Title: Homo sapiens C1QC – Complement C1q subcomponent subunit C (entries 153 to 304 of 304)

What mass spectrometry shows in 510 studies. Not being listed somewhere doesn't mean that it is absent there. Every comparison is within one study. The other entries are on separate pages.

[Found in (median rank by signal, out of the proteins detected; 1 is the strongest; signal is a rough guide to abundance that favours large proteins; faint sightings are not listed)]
- hippocampus  #1900 of 4200 (1 study)
- amnion  #1300 of 2100 (1 study)
- blood neutrophils  #1600 of 3000 (2 studies, 1200 to 2000)
- tumor interstitial fluid  #1400 of 2200 (1 study)
- esophagus  #2400 of 5900 (2 studies, 960 to 3800)
- rectal cancer  #2000 of 4000 (1 study)
- cerebellum  #1900 of 3700 (1 study)
- dentate gyrus  #2200 of 4900 (1 study)
- left ventricle  #2400 of 5600 (4 studies, 1900 to 2800)
- placental villi  #1900 of 3200 (1 study)
- temporal artery  #2100 of 4200 (1 study)
- exocrine pancreas parenchyma  #1600 of 2500 (1 study)
- colorectal adenoma  #2400 of 5200 (2 studies, 1800 to 2900)
- placental villi (Homo sapiens with Zika virus)  #1900 of 3200 (1 study)
- kidney cortex  #2700 of 6200 (1 study)
- T cells  #2200 of 4200 (2 studies, 1900 to 2500)
- circulating osteoprogenitor cells  #1800 of 2900 (1 study)
- right atrium  #2500 of 5200 (2 studies, 1900 to 3200)
- occipital cortex  #2200 of 3800 (1 study)
- ileum  #2100 of 3500 (1 study)
- Burkitt lymphoma tumor  #2500 of 4900 (1 study)
- heart left ventricle  #3000 of 6800 (2 studies, 2300 to 3700)
- white matter  #2700 of 5200 (2 studies, 1700 to 3700)
- kidney tubulointerstitium  #3200 of 6800 (1 study)
- 3D bone model  #2300 of 3300 (1 study)
- substantia nigra  #2800 of 5000 (2 studies, 2500 to 3100)
- cortical organoids  #2800 of 4900 (1 study)
- paraganglioma  #2400 of 3500 (1 study)
- interventricular septum  #3000 of 5400 (1 study)
- premotor cortex  #2500 of 3700 (1 study)
- nasal mucosa  #2600 of 4000 (1 study)
- pancreatic neuroendocrine neoplasm  #3500 of 7000 (1 study)
- exocrine pancreas  #3500 of 6700 (1 study)
- cerebral cortex  #3300 of 5600 (3 studies, 1400 to 3900)
- tumor  #3500 of 6200 (1 study)
- vertebra  #3800 of 5700 (1 study)
- prefrontal cortex  #5700 of 8500 (1 study)

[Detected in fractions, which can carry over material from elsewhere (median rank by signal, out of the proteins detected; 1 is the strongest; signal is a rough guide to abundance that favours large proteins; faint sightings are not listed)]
- angular gyrus, sarkosyl-insoluble fraction  #69 of 7500 (1 study)
- spinal microtissues, culture medium  #24 of 830 (1 study)
- cerebrospinal fluid, extracellular vesicles  #47 of 1300 (1 study)
- blood serum, pH 7 detergent phase fraction  #19 of 170 (1 study)
- blood serum, pH 11 detergent phase fraction  #19 of 160 (1 study)
- blood plasma, extracellular vesicles  #45 of 740 (13 studies, middle half 26 to 96)
- blood plasma, depleted of abundant proteins (Homo sapiens with Salmonella enterica)  #37 of 350 (1 study)
- ascites, soluble fraction  #39 of 380 (1 study)
- blood plasma, depleted of abundant proteins  #48 of 550 (31 studies, middle half 36 to 78)
- blood serum, extracellular vesicles  #62 of 580 (2 studies, 54 to 69)
- blood plasma, bead-enriched proteins  #40 of 240 (1 study)
- blood serum, depleted of abundant proteins  #66 of 580 (14 studies, middle half 55 to 85)
- pericardial fluid, depleted of abundant proteins  #60 of 380 (1 study)
- blood serum, extracellular vesicles (Homo sapiens with Mycobacterium tuberculosis)  #66 of 390 (1 study)
- ascites, depleted of abundant proteins  #69 of 420 (1 study)
- atherosclerotic plaque, culture medium  #76 of 470 (1 study)
- synovial fluid, depleted of abundant proteins  #68 of 350 (1 study)
- cerebrospinal fluid, depleted of abundant proteins  #110 of 750 (3 studies, 96 to 170)
- ascites, extracellular vesicles  #170 of 1600 (2 studies, 45 to 300)
- breast adipose tissue, extracellular vesicles  #240 of 2300 (1 study)
- amniotic fluid, extracellular vesicles  #300 of 3400 (3 studies, 69 to 360)
- articular cartilage explants, culture medium  #110 of 460 (1 study)
- aorta, whole extract  #260 of 2000 (1 study)
- palmar fascia, decellularized extracellular matrix  #120 of 430 (1 study)
- saliva, extracellular vesicles  #200 of 1100 (1 study)
- HUVEC, extracellular matrix deposit  #250 of 1700 (1 study)
- blood plasma, perchloric acid-soluble fraction  #160 of 660 (1 study)
- wound fluid, peptide fraction (<30 kDa filtrate)  #200 of 840 (1 study)
- cerebrospinal fluid, bead-enriched fraction  #200 of 880 (1 study)
- mesenchymal stromal cells, extracellular vesicles  #330 of 2200 (1 study)
- bone marrow, extracellular vesicles  #220 of 950 (1 study)
- aorta, anion exchange late peak  #340 of 1700 (1 study)
- cingulate gyrus, sarkosyl-insoluble fraction  #290 of 1100 (1 study)
- carotid atherosclerotic plaque, extracellular vesicles  #310 of 1100 (1 study)
- aorta, heparin cation exchange peak  #420 of 1900 (1 study)
- platelets, secretome  #460 of 1900 (1 study)
- lung, insoluble fraction  #400 of 1400 (1 study)
- hippocampus, lysis buffer extract  #740 of 4300 (1 study)
- PLB-985 cells, extracellular vesicles (Homo sapiens with Aspergillus fumigatus)  #440 of 1500 (1 study)
- HUVEC, culture medium  #690 of 3100 (1 study)
- cerebral cortex, microvessels  #1200 of 6100 (1 study)
- brain white matter, myelin  #1300 of 4600 (1 study)
- engineered vascular tissue, ECM-enriched extract (guanidine)  #1900 of 7800 (1 study)

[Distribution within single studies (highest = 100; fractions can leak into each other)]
- fibroblastic foci 100, mature scar 41, lung alveoli 27
- pelvis 100, skull 97, vertebra 43
- white adipose tissue 100, stromal vascular fraction 33
- fractions of blood plasma: depleted of abundant proteins 100, extracellular vesicles 33, whole 28
- gastric tumor stroma 100, gastric tumor tissue immune cells 19

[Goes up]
- severe vs mild COVID-19, in extracellular vesicles isolated from human blood plasma: 1.9-fold (n=8)
- colorectal cancer vs adenoma, in colorectal carcinoma tissue vs colorectal adenoma tissue: 2.1-fold (n=30)
- orthochromatic stage vs polychromatophilic stage, in FACS-sorted erythroid cells from in vitro differentiation of human CD34+ hematopoietic stem and progenitor cells: 3.8-fold (n=4)
- ATTR amyloidosis vs AL amyloidosis, in formalin-fixed paraffin-embedded endomyocardial biopsies from human heart: 2.5-fold (n=28)
- IFNγ plus LPS (48 h) vs untreated, in macrophages differentiated from human induced pluripotent stem cells: 2.1-fold (n=3)
- IFNγ plus LPS vs IL-4 (48 h), in macrophages differentiated from human induced pluripotent stem cells: 2-fold (n=3)
- severe alcohol-related hepatitis vs healthy liver, in RIPA-soluble protein fraction of human liver tissue: 4.2-fold (n=11)
- alcohol-related cirrhosis vs healthy liver, in RIPA-soluble protein fraction of human liver tissue: 3-fold (n=11)
- severe alcohol-related hepatitis vs healthy liver, in RIPA-insoluble protein fraction of human liver tissue: 2.5-fold (n=11)
- large cell carcinoma vs adenocarcinoma, in early-stage non-small cell lung cancer tumours: 1.4-fold (n=22)
- M2a vs M1 polarization, both in 2D culture, in human macrophages cultured on type I collagen: 2.1-fold (n=2)
- M2a (M-CSF, then IL-4 and IL-13) vs M1 (GM-CSF, then LPS and IFN-γ), in primary human monocyte-derived macrophages differentiated in vitro from blood CD14+ monocytes: 7.3-fold (n=4)
- extracellular ORF8 (48 h) vs mock, in human monocyte-derived M1 macrophages (M-CSF differentiated, then LPS and IFN-γ for 2 days): 1.6-fold (n=3)
- pancreatic ductal adenocarcinoma vs normal, in formalin-fixed paraffin-embedded pancreas tissue from people: 3.6-fold (n=9)
- signet ring carcinoma cells vs non-cancerous epithelial cells, in laser-microdissected cells from formalin-fixed prostate tissue of a patient with signet ring cell carcinoma: 2.2-fold (n=3)
- blood frozen at -80 °C for 21 days vs fresh, extruded vesicles, in erythrocyte membrane vesicles extruded from ghosts of human donor erythrocytes: 2.3-fold (n=3)
- blood frozen at -80 °C for 21 days vs fresh, ultracentrifuged vesicles, in erythrocyte membrane vesicles from human donor erythrocytes, purified by ultracentrifugation on a citrate cushion: 18-fold (n=3)
- 7 days after wounding vs 1 day after wounding, in full-thickness skin biopsies from leg wounds of healthy older adults: 1.4-fold (n=14)
- primary ciliary dyskinesia vs cystic fibrosis before therapy, in sputum of adults and adolescents: 1.7-fold (n=29)
- LPS + IFNγ (48 h) vs PBS control, in PMA-differentiated human THP-1 macrophages: 16-fold (n=4)
- M1 polarization (LPS + IFN-γ, 24 h) vs resting M0, serglycin knockout cells, in secretome (serum-free conditioned medium) of PMA-differentiated human THP-1 macrophages: quantified only in KO M1 (n=3)
- PMA-differentiated M0 macrophages vs undifferentiated THP-1 monocytes, in PMA-differentiated human THP-1 macrophages vs human THP-1 cells: quantified only in M0 (n=3)
- M1-like polarization (IFN-gamma + LPS) vs M0 macrophages, in PMA-differentiated human THP-1 macrophages: 5.7-fold (n=3)
- stage T2-T3 grade 3 vs stage Ta grade 1 tumours, in urothelial bladder cancer tissue from patients: 7.2-fold (n=6)
- recipients 4 weeks after transplantation vs donors before transplantation, in urine of people in living kidney transplantation: 4.1-fold (n=23)
- reconditioning with whole blood vs decellularized, in tissue-engineered human veins: 5.5-fold (n=15)
- osteoblastic vs osteolytic prostate cancer bone metastasis, in decalcified lumbar vertebral cancellous bone from human cadavers: 1.6-fold (n=14)

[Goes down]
- adrenocortical tumour vs normal adrenal tissue, in adrenal gland tissue from children: 2.7-fold (n=32)
- about 26 weeks vs about 20 weeks of gestation, in albumin-depleted amniotic fluid from pregnant women: 1.3-fold (n=7)
- about 31-33 weeks vs about 20 weeks of gestation, in albumin-depleted amniotic fluid from pregnant women: 1.9-fold (n=7)
- triple-negative breast tumor vs matched adjacent non-tumor tissue, in surgically resected breast tissue from patients with triple-negative breast cancer: 2.3-fold (n=9)
- development group (neonates and infants) vs children and adults, in brain microvessels isolated from post-mortem human cortex: 2.8-fold (n=10)
- colorectal cancer tumor vs adjacent normal tissue, in colon tissue from colorectal cancer patients: 1.8-fold (n=45)
- colorectal adenocarcinoma vs matched benign colonic mucosa, in colorectal adenocarcinoma tissue of colorectal cancer patients vs colonic mucosa of colorectal cancer patients: 1.6-fold (n=15)
- hepatocellular carcinoma vs intrahepatic cholangiocarcinoma on normal liver, in fresh-frozen tumour tissue from patients with liver or bile duct cancers: 5.2-fold (n=6)
- M1 polarization (LPS + IFN-gamma) vs M2 polarization (IL-4 + IL-13), in in vitro polarized macrophages derived from blood monocytes of healthy donors: 3.6-fold (n=3)
- CAF-induced MDSC vs immature dendritic cells, in monocyte-derived myeloid cells from healthy human blood donors: quantified only in Immature DC (n=3)
- abrocitinib 4 weeks vs before treatment, lesional skin, in skin tape strips from adults with moderate-to-severe atopic dermatitis, abrocitinib arm: 2.3-fold (n=11)
- leiomyosarcoma vs undifferentiated pleomorphic sarcoma, in formalin-fixed paraffin-embedded soft tissue sarcoma tumours from patients: 1.5-fold (n=10)
- synovial sarcoma vs undifferentiated pleomorphic sarcoma, in formalin-fixed paraffin-embedded soft tissue sarcoma tumours from patients: 1.7-fold (n=8)
- postoperative leakage vs no leakage, day 3 after surgery, in postoperative abdominal drain fluid from patients after pancreatic surgery: 2.2-fold (n=14)
- fucoidan (50 µg/ml) vs no fucoidan, both M1-like polarized, in PMA-differentiated human THP-1 macrophages: 2.2-fold (n=3)

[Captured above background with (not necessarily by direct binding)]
- streptolysin O pull-down vs C5a peptidase pull-down, in pooled human plasma affinity-enriched on Strep-Tactin resin with a tagged bait: 3.7-fold (n=3, technical repeats)
- streptolysin O pull-down vs GFP pull-down, 50% plasma, in pooled human plasma affinity-enriched on Strep-Tactin resin with a tagged bait: quantified only in SLO 50% (n=3, technical repeats)
- streptolysin O pull-down vs GFP pull-down, undiluted plasma, in pooled human plasma affinity-enriched on Strep-Tactin resin with a tagged bait: quantified only in SLO 100% (n=3, technical repeats)
- streptolysin O pull-down vs C5a peptidase pull-down, undiluted plasma, in pooled human plasma affinity-enriched on Strep-Tactin resin with a tagged bait: 6.9-fold (n=3, technical repeats)
- streptolysin O pull-down vs GFP alone, plasma diluted to 50%, in Strep-Tactin pull-downs from pooled human blood plasma: quantified only in SLO 50% (n=3, technical repeats)
- C5a peptidase pull-down vs GFP alone, plasma diluted to 50%, in Strep-Tactin pull-downs from pooled human blood plasma: quantified only in C5AP 50% (n=3, technical repeats)
- nanoparticle set A enrichment vs no nanoparticles, in human cerebrospinal fluid peptides in the flow-through of mixed-mode anion exchange glycopeptide enrichment: 8.2-fold (n=2)
- guanidine-extracted ECM-enriched fraction vs tissue lysis buffer soluble fraction, in engineered vascular tissues (fibrin-based 3D hydrogels) from primary human aortic smooth muscle cells, deglycosylated: 8.1-fold (n=7)

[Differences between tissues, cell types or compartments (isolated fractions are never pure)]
- EV-rich SEC fraction vs bulk protein SEC fraction, in Homo sapiens ascites: 2.3-fold lower (n=12)
- extracellular vesicles vs neat plasma, in Homo sapiens blood plasma: 9.4-fold higher (n=2, technical repeats)
- density fraction 4 (endo-lysosomal-enriched EVs) vs fraction 1 (plasma membrane-enriched EVs), in extracellular vesicles isolated by density gradient from postmortem brain tissue of individuals with Alzheimer's disease: 2.2-fold higher (n=8)
- density fraction 7 (mitochondria-enriched EVs) vs fraction 4 (endo-lysosomal-enriched EVs), in extracellular vesicles isolated by density gradient from postmortem brain tissue of individuals with Alzheimer's disease: 2.3-fold higher (n=8)
- density fraction 8 vs fraction 1, in extracellular vesicles isolated by density gradient from postmortem brain tissue of individuals with Alzheimer's disease: 5.6-fold higher (n=5)
- immune-enriched vs tumor-enriched cellular neighborhood, in archival FFPE triple-negative breast cancer tissue, laser-microdissected cellular neighborhoods: 3.4-fold higher (n=4)
- isolated cerebral vessels vs bulk cortical tissue, in cortical brain tissue of healthy adult humans: 3-fold higher (n=4)
- extracellular vesicles vs input CSF, in Homo sapiens cerebrospinal fluid: 7.1-fold higher (n=2, technical repeats)
- cerebrospinal fluid vs blood plasma, medulloblastoma patients, in Homo sapiens extracellular vesicles: 13-fold lower (n=3)
- fibroblastic focus vs adjacent alveoli, in Homo sapiens: 3.3-fold higher (n=6)
- fibroblastic foci vs IPF alveoli, in laser-capture microdissected formalin-fixed lung tissue from humans: 2.6-fold higher (n=12)
- islets vs exocrine tissue, non-pregnant, in Homo sapiens: 2.5-fold lower (n=6)
- stroma vs tumor epithelium, in Homo sapiens: 12-fold higher (n=15)
- skull vs vertebra, in Homo sapiens: 2.2-fold higher (n=15)
- subacromial bursa vs supraspinatus tendon, in Homo sapiens: 4.2-fold lower (n=7)
- synovial fluid vs blood plasma, in Homo sapiens: 1.8-fold lower (n=9)
- whole adipose tissue vs stromal vascular fraction, in Homo sapiens: 2.9-fold higher (n=7)